# 26S proteasome non-ATPase regulatory subunit 1 (Rpn2), Drosophila melanogaster

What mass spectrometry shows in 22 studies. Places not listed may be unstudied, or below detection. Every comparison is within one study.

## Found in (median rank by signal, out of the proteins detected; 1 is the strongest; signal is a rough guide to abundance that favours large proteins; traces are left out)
- S2R+ cells  #43 of 4200 (1 study)
- preblastoderm embryo extract  #43 of 2500 (1 study)
- embryo  #93 of 1600 (1 study)
- testis  #280 of 5700 (1 study)
- midgut  #200 of 1400 (3 studies, 180 to 400)
- prepupa  #500 of 6900 (1 study)
- S2 cells  #240 of 1400 (1 study)
- S2 cells (Drosophila melanogaster with Cricket paralysis virus)  #240 of 1400 (1 study)
- head  #480 of 5300 (3 studies, 350 to 890)
- flight muscle  #370 of 2200 (1 study)
- larva  #600 of 5100 (2 studies, 530 to 680)
- trachea  #330 of 700 (1 study)
- whole body  #890 of 3100 (3 studies, 210 to 980)
- male accessory gland  #710 of 1500 (1 study)
- female reproductive tract  #760 of 1700 (1 study)

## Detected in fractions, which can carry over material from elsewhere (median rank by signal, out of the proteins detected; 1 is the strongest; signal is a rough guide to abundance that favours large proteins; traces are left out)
- L2-4 cells, cytoplasm  #280 of 3300 (1 study)
- L2-4 cells, membranes  #410 of 3900 (1 study)
- Kc167 cells, nucleus  #510 of 3600 (1 study)
- L2-4 cells, soluble nuclear extract  #540 of 3800 (1 study)
- brain, mitochondria  #400 of 2000 (1 study)
- L2-4 cells, chromatin  #600 of 3400 (1 study)
- S2 cells, lipid droplets  #1100 of 4100 (1 study)

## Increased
- salm knockdown vs wild type, in indirect flight muscles of adult Drosophila melanogaster: 1.6-fold (n=2)

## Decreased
- mating with iab-6cocu males vs mating with wild-type males, in reproductive tract of adult mated female Drosophila melanogaster with ovaries removed: 1.6-fold (n=5)